Title: Plasmodium falciparum PF3D7_1472600 (Protein disulfide-isomerase)

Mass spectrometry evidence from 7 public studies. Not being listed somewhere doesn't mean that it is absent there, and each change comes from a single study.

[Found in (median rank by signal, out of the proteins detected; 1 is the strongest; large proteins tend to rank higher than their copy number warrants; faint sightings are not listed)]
stage V gametocytes  rank 920 of 2300 (1 study)
cultured cells (Plasmodium falciparum with Homo sapiens)  rank 1200 of 2500 (1 study)
gametocytes  rank 1900 of 4300 (1 study)
cultured cells  rank 2200 of 3800 (2 studies, 2200 to 2300)
asexual blood stage (Plasmodium falciparum with Homo sapiens)  rank 3700 of 5900 (1 study)

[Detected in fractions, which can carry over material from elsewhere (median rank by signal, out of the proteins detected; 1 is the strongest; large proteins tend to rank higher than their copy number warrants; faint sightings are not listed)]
gametocytes, 45-60% sucrose fraction  rank 190 of 1700 (1 study)
gametocytes, 25-35% sucrose fraction  rank 200 of 1600 (1 study)
gametocytes, 35-45% sucrose fraction  rank 220 of 1700 (1 study)

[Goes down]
Plasmodium falciparum parasites in cultured human red blood cells, whole cell lysate | GID1 knockout vs wild type | 1.6x (n=5)

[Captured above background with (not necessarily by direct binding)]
anti-HA immunoprecipitates from saponin-lysed Plasmodium falciparum 3D7 schizonts grown in human erythrocytes | HA-tagged PfRh5 pull-down vs untagged control, both DSP crosslinked | quantified only in Rh5 DSP (n=3)